# Plasmodium falciparum FP2A, Falcipain-2a [Q8I6U4]

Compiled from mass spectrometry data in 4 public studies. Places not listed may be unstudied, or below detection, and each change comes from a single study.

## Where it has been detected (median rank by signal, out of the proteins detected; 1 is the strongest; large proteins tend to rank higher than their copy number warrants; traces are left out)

asexual blood stage (Plasmodium falciparum with Homo sapiens)	#140 of 5900 (1 study)
cultured cells	#670 of 3800 (2 studies, 61 to 1300)
gametocytes	#730 of 4300 (1 study)
ookinetes	#880 of 1400 (1 study)